**btf3l4, Transcription factor BTF3 homolog 4 in Danio rerio [Q6PC91]**

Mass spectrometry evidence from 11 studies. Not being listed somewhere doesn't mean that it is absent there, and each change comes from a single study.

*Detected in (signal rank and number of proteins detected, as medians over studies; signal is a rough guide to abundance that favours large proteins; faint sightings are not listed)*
retina | rank 110 of 1300 (1 study)
larval trunk | rank 650 of 5700 (1 study)
brain | rank 240 of 800 (1 study)
embryo | rank 980 of 5700 (2 studies, 920 to 1000)
eye | rank 830 of 2700 (1 study)
larva | rank 1300 of 6000 (1 study)
endothelial cells | rank 880 of 2000 (1 study)
liver | rank 2000 of 5200 (1 study)
atrium | rank 2400 of 5300 (1 study)
PAC2 cells | rank 2900 of 6400 (1 study)
ventricle | rank 2600 of 5000 (1 study)

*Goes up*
day 28 (late stationary phase) vs day 4 (early exponential phase) [zebrafish PAC2 embryonic cell line cultured cells]: 2x (n=3)